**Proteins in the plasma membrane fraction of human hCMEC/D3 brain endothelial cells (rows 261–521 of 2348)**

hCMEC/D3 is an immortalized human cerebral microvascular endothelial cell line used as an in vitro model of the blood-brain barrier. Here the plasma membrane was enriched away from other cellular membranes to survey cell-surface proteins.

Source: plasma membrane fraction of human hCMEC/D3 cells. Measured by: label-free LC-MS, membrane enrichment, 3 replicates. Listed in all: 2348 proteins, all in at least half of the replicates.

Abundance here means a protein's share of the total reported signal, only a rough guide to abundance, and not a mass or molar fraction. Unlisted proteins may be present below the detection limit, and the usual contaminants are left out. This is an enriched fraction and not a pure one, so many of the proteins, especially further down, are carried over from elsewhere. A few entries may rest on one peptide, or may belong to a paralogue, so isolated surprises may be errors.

Symbol	Protein	Amount (%)
RPSA	Small ribosomal subunit protein uS2	0.072
CAPZB	F-actin-capping protein subunit beta	0.071
CCT4	T-complex protein 1 subunit delta	0.071
APMAP	Adipocyte plasma membrane-associated protein	0.071
FLNC	Filamin-C	0.069
ETFB	Electron transfer flavoprotein subunit beta	0.069
MGST3	Glutathione S-transferase 3, mitochondrial	0.069
AP2M1	AP-2 complex subunit mu	0.069
TMEM43	Transmembrane protein 43	0.069
VAPA	Vesicle-associated membrane protein-associated protein A	0.068
XRCC6	X-ray repair cross-complementing protein 6	0.068
RACK1	Small ribosomal subunit protein RACK1	0.068
GLG1	Golgi apparatus protein 1	0.068
RPS3	Small ribosomal subunit protein uS3	0.068
RPLP1	Large ribosomal subunit protein P1	0.068
HSDL2	Hydroxysteroid dehydrogenase-like protein 2	0.068
ABCC1	Multidrug resistance-associated protein 1	0.068
TAGLN2	Transgelin-2	0.067
HSPA1B	Heat shock 70 kDa protein 1B	0.067
CCT2	T-complex protein 1 subunit beta	0.066
ACOT9	Acyl-coenzyme A thioesterase 9, mitochondrial	0.066
MGST1	Microsomal glutathione S-transferase 1	0.066
SYPL1	Synaptophysin-like protein 1	0.066
H4C1	Histone H4	0.066
RAB23	Ras-related protein Rab-23	0.066
SLC16A1	Monocarboxylate transporter 1	0.066
NDUFS1	NADH-ubiquinone oxidoreductase 75 kDa subunit, mitochondrial	0.065
STOML2	Stomatin-like protein 2, mitochondrial	0.065
DBN1	Drebrin	0.064
SQSTM1	Sequestosome-1	0.064
RAP2B	Ras-related protein Rap-2b	0.064
AKR1B1	Aldo-keto reductase family 1 member B1	0.064
PLOD2	Procollagen-lysine,2-oxoglutarate 5-dioxygenase 2	0.063
RPS8	Small ribosomal subunit protein eS8	0.063
NOMO3	BOS complex subunit NOMO3	0.063
EPB41L2	Band 4.1-like protein 2	0.063
RPL13A	Large ribosomal subunit protein uL13	0.062
COX7A2	Cytochrome c oxidase subunit 7A2, mitochondrial	0.062
SDHA	Succinate dehydrogenase [ubiquinone] flavoprotein subunit, mitochondrial	0.062
PITRM1	Presequence protease, mitochondrial	0.062
CCT8	T-complex protein 1 subunit theta	0.062
ANXA4	Annexin A4	0.062
ANXA3	Annexin A3	0.062
SEC61A1	Protein transport protein Sec61 subunit alpha isoform 1	0.062
CD151	CD151 antigen	0.062
CCT3	T-complex protein 1 subunit gamma	0.062
SCP2	Sterol carrier protein 2	0.062
IARS2	Isoleucine--tRNA ligase, mitochondrial	0.061
ACSL3	Fatty acid CoA ligase Acsl3	0.061
CNP	2',3'-cyclic-nucleotide 3'-phosphodiesterase	0.061
NDUFS3	NADH dehydrogenase [ubiquinone] iron-sulfur protein 3, mitochondrial	0.06
RPL14	Large ribosomal subunit protein eL14	0.06
GNAI3	Guanine nucleotide-binding protein G(i) subunit alpha-3	0.06
COMT	Catechol O-methyltransferase	0.06
EIF5A	Eukaryotic translation initiation factor 5A-1	0.06
CALD1	Caldesmon	0.06
PDHB	Pyruvate dehydrogenase E1 component subunit beta, mitochondrial	0.059
SLC1A5	Neutral amino acid transporter B(0)	0.059
PDHA1	Pyruvate dehydrogenase E1 component subunit alpha, somatic form, mitochondrial	0.059
ATP6V1E1	V-type proton ATPase subunit E 1	0.059
XRCC5	X-ray repair cross-complementing protein 5	0.059
RPL30	Large ribosomal subunit protein eL30	0.058
UGGT1	UDP-glucose:glycoprotein glucosyltransferase 1	0.058
PGK1	Phosphoglycerate kinase 1	0.058
HACD3	Very-long-chain (3R)-3-hydroxyacyl-CoA dehydratase 3	0.058
SNAP23	Synaptosomal-associated protein 23	0.057
ACSL4	Long-chain-fatty-acid--CoA ligase 4	0.056
GNA13	Guanine nucleotide-binding protein subunit alpha-13	0.056
RPL8	Large ribosomal subunit protein uL2	0.056
MYL12A	Myosin regulatory light chain 12A	0.056
ARPC4	Actin-related protein 2/3 complex subunit 4	0.055
CPNE3	Copine-3	0.055
SLC25A1	Tricarboxylate transport protein, mitochondrial	0.054
TCP1	T-complex protein 1 subunit alpha	0.054
CYB5B	Cytochrome b5 type B	0.054
CDH2	Cadherin-2	0.054
RPL13	Large ribosomal subunit protein eL13	0.054
CD99	CD99 antigen	0.054
HLA-H	Putative HLA class I histocompatibility antigen, alpha chain H	0.054
M6PR	Cation-dependent mannose-6-phosphate receptor	0.053
AIFM1	Apoptosis-inducing factor 1, mitochondrial	0.053
TXNDC5	Thioredoxin domain-containing protein 5	0.053
TMX3	Protein disulfide-isomerase TMX3	0.053
RAB5C	Ras-related protein Rab-5C	0.053
ATP5F1D	ATP synthase F(1) complex subunit delta, mitochondrial	0.053
EHD1	EH domain-containing protein 1	0.052
TCIRG1	V-type proton ATPase 116 kDa subunit a 3	0.052
RAB14	Ras-related protein Rab-14	0.052
RPL27	Large ribosomal subunit protein eL27	0.051
OGDH	2-oxoglutarate dehydrogenase complex component E1	0.051
RAB10	Ras-related protein Rab-10	0.051
TPM3	Tropomyosin alpha-3 chain	0.051
ITGA6	Integrin alpha-6	0.051
RFTN1	Raftlin	0.05
TKT	Transketolase	0.05
RPS18	Small ribosomal subunit protein uS13	0.05
SNTB2	Beta-2-syntrophin	0.05
RPL9	Large ribosomal subunit protein uL6	0.05
TGM2	Protein-glutamine gamma-glutamyltransferase 2	0.05
RAB32	Ras-related protein Rab-32	0.05
RPL27A	Large ribosomal subunit protein uL15	0.049
RPL15	Large ribosomal subunit protein eL15	0.049
TOMM70	Mitochondrial import receptor subunit TOM70	0.049
DECR1	2,4-dienoyl-CoA reductase [(3E)-enoyl-CoA-producing], mitochondrial	0.049
H2AC1	Histone H2A type 1-A	0.049
SURF4	Surfeit locus protein 4	0.049
ANXA7	Annexin A7	0.049
PTK7	Inactive tyrosine-protein kinase 7	0.049
ARPC2	Actin-related protein 2/3 complex subunit 2	0.049
TM9SF3	Transmembrane 9 superfamily member 3	0.048
OPA1	Dynamin-like GTPase OPA1, mitochondrial	0.048
NDUFA4	Cytochrome c oxidase subunit NDUFA4	0.048
GPNMB	Transmembrane glycoprotein NMB	0.048
GPD2	Glycerol-3-phosphate dehydrogenase, mitochondrial	0.048
LNPEP	Leucyl-cystinyl aminopeptidase	0.048
RHOG	Rho-related GTP-binding protein RhoG	0.048
PDLIM1	PDZ and LIM domain protein 1	0.047
LAMTOR3	Ragulator complex protein LAMTOR3	0.047
ACADVL	Very long-chain specific acyl-CoA dehydrogenase, mitochondrial	0.047
IDH2	Isocitrate dehydrogenase [NADP], mitochondrial	0.047
SEPTIN2	Septin-2	0.046
KTN1	Kinectin	0.046
NIBAN1	Protein Niban 1	0.046
TM9SF2	Transmembrane 9 superfamily member 2	0.046
NNT	NAD(P) transhydrogenase, mitochondrial	0.046
CHCHD3	MICOS complex subunit MIC19	0.046
WDR1	WD repeat-containing protein 1	0.045
RPS16	Small ribosomal subunit protein uS9	0.045
ALDH2	Aldehyde dehydrogenase, mitochondrial	0.045
EGFR	Epidermal growth factor receptor	0.044
ARF6	ADP-ribosylation factor 6	0.044
UBA1	Ubiquitin-like modifier-activating enzyme 1	0.044
AK2	Adenylate kinase 2, mitochondrial	0.044
CD109	CD109 antigen	0.044
PA2G4	Proliferation-associated protein 2G4	0.044
CCT5	T-complex protein 1 subunit epsilon	0.044
MANF	Mesencephalic astrocyte-derived neurotrophic factor	0.043
PI4K2A	Phosphatidylinositol 4-kinase type 2-alpha	0.043
LAMB1	Laminin subunit beta-1	0.043
HNRNPK	Heterogeneous nuclear ribonucleoprotein K	0.043
DAD1	Dolichyl-diphosphooligosaccharide--protein glycosyltransferase subunit DAD1	0.042
GNS	N-acetylglucosamine-6-sulfatase	0.042
RPL22	Large ribosomal subunit protein eL22	0.042
SUCLG2	Succinate--CoA ligase [GDP-forming] subunit beta, mitochondrial	0.042
HNRNPM	Heterogeneous nuclear ribonucleoprotein M	0.042
TOMM40	Mitochondrial import receptor subunit TOM40 homolog	0.042
ADGRE5	Adhesion G protein-coupled receptor E5	0.042
ACAA2	3-ketoacyl-CoA thiolase, mitochondrial	0.041
IDH3A	Isocitrate dehydrogenase [NAD] subunit alpha, mitochondrial	0.041
CCT6A	T-complex protein 1 subunit zeta	0.04
ADAM9	Disintegrin and metalloproteinase domain-containing protein 9	0.04
VCL	Vinculin	0.04
CCT7	T-complex protein 1 subunit eta	0.04
VPS35	Vacuolar protein sorting-associated protein 35	0.04
OCIAD1	OCIA domain-containing protein 1	0.04
IKBIP	Inhibitor of nuclear factor kappa-B kinase-interacting protein	0.04
RPS4X	Small ribosomal subunit protein eS4, X isoform	0.04
CAVIN2	Caveolae-associated protein 2	0.04
RAB21	Ras-related protein Rab-21	0.039
CAP1	Adenylyl cyclase-associated protein 1	0.039
ENG	Endoglin	0.039
SRPRB	Signal recognition particle receptor subunit beta	0.039
ILVBL	2-hydroxyacyl-CoA lyase 2	0.039
LMAN2	Vesicular integral-membrane protein VIP36	0.039
GALNT2	Polypeptide N-acetylgalactosaminyltransferase 2	0.039
TAPBP	Tapasin	0.039
IMPDH2	Inosine-5'-monophosphate dehydrogenase 2	0.039
TMX1	Thioredoxin-related transmembrane protein 1	0.039
MYO6	Unconventional myosin-VI	0.039
CAPZA1	F-actin-capping protein subunit alpha-1	0.038
ARL8B	ADP-ribosylation factor-like protein 8B	0.038
VAMP7	Vesicle-associated membrane protein 7	0.038
EHD4	EH domain-containing protein 4	0.038
DLAT	Dihydrolipoyllysine-residue acetyltransferase component of pyruvate dehydrogenase complex, mitochondrial	0.038
SUCLG1	Succinate--CoA ligase [ADP/GDP-forming] subunit alpha, mitochondrial	0.038
OAT	Ornithine aminotransferase, mitochondrial	0.038
SSR4	Translocon-associated protein subunit delta	0.038
ACAD9	Complex I assembly factor ACAD9, mitochondrial	0.038
MAOA	Amine oxidase [flavin-containing] A	0.037
RPL18	Large ribosomal subunit protein eL18	0.037
CLTA	Clathrin light chain A	0.037
ME2	NAD-dependent malic enzyme, mitochondrial	0.037
ITGA1	Integrin alpha-1	0.037
TMED7	Transmembrane emp24 domain-containing protein 7	0.037
TIMM44	Mitochondrial import inner membrane translocase subunit TIM44	0.037
RALA	Ras-related protein Ral-A	0.037
RRAS2	Ras-related protein R-Ras2	0.037
RPL10A	Large ribosomal subunit protein uL1	0.037
YWHAG	14-3-3 protein gamma	0.037
ASPH	Aspartyl/asparaginyl beta-hydroxylase	0.036
SEPTIN7	Septin-7	0.036
KPNB1	Importin subunit beta-1	0.036
TMEM109	Voltage-gated monoatomic cation channel TMEM109	0.036
TSPO	Translocator protein	0.036
RAB35	Ras-related protein Rab-35	0.036
PRDX4	Peroxiredoxin-4	0.036
CYFIP1	Cytoplasmic FMR1-interacting protein 1	0.036
AK3	GTP:AMP phosphotransferase AK3, mitochondrial	0.036
PODXL	Podocalyxin	0.036
GALNT7	N-acetylgalactosaminyltransferase 7	0.036
COPA	Coatomer subunit alpha	0.036
CTTN	Src substrate cortactin	0.035
GDI2	Rab GDP dissociation inhibitor beta	0.035
RPL17	Large ribosomal subunit protein uL22	0.035
YWHAB	14-3-3 protein beta/alpha	0.035
RPS13	Small ribosomal subunit protein uS15	0.035
TPM4	Tropomyosin alpha-4 chain	0.035
ATP5MF	ATP synthase F(0) complex subunit f, mitochondrial	0.035
PDCD6IP	Programmed cell death 6-interacting protein	0.035
YWHAQ	14-3-3 protein theta	0.035
RRBP1	Ribosome-binding protein 1	0.035
MIF	Macrophage migration inhibitory factor	0.035
ABHD10	Palmitoyl-protein thioesterase ABHD10, mitochondrial	0.034
REEP5	Receptor expression-enhancing protein 5	0.034
CTSA	Lysosomal protective protein	0.034
CSRP1	Cysteine and glycine-rich protein 1	0.034
EMC1	ER membrane protein complex subunit 1	0.034
EEF1G	Elongation factor 1-gamma	0.034
HSP90AA1	Heat shock protein HSP 90-alpha	0.034
RAB27A	Ras-related protein Rab-27A	0.034
RAB6A	Ras-related protein Rab-6A	0.034
CYB5A	Cytochrome b5	0.034
AGPS	Alkyldihydroxyacetonephosphate synthase, peroxisomal	0.034
RAB34	Ras-related protein Rab-34	0.034
AP1B1	AP-1 complex subunit beta-1	0.034
HIBADH	3-hydroxyisobutyrate dehydrogenase, mitochondrial	0.033
CAND1	Cullin-associated NEDD8-dissociated protein 1	0.033
PRDX2	Peroxiredoxin-2	0.033
SUCLA2	Succinate--CoA ligase [ADP-forming] subunit beta, mitochondrial	0.033
GLB1	Beta-galactosidase	0.033
NCSTN	Nicastrin	0.033
LAMTOR5	Ragulator complex protein LAMTOR5	0.033
NDUFA8	NADH dehydrogenase [ubiquinone] 1 alpha subcomplex subunit 8	0.033
HM13	Signal peptide peptidase	0.032
CLIC4	Chloride intracellular channel protein 4	0.032
NPTN	Neuroplastin	0.032
SSR1	Translocon-associated protein subunit alpha	0.032
RPL18A	Large ribosomal subunit protein eL20	0.032
PTBP1	Polypyrimidine tract-binding protein 1	0.032
RPS3A	Small ribosomal subunit protein eS1	0.032
SCFD1	Sec1 family domain-containing protein 1	0.032
ACTR2	Actin-related protein 2	0.032
ATP6V1G1	V-type proton ATPase subunit G 1	0.032
RPS2	Small ribosomal subunit protein uS5	0.032
SFXN1	Sideroflexin-1	0.032
ESYT2	Extended synaptotagmin-2	0.032
GLS	Glutaminase kidney isoform, mitochondrial	0.032
ATP6V1H	V-type proton ATPase subunit H	0.032
DPM1	Dolichol-phosphate mannosyltransferase subunit 1	0.032
ATP8B1	Phospholipid-transporting ATPase IC	0.031
ECE1	Endothelin-converting enzyme 1	0.031
VAPB	Vesicle-associated membrane protein-associated protein B/C	0.031
SEPTIN9	Septin-9	0.031
EZR	Ezrin	0.031
ATP6V1C1	V-type proton ATPase subunit C 1	0.031
SLC2A3	Solute carrier family 2, facilitated glucose transporter member 3	0.031
COX5B	Cytochrome c oxidase subunit 5B, mitochondrial	0.03
ITGB5	Integrin beta-5	0.03
RPS5	Small ribosomal subunit protein uS7	0.03
LAMTOR2	Ragulator complex protein LAMTOR2	0.03
BCAP31	B-cell receptor-associated protein 31	0.03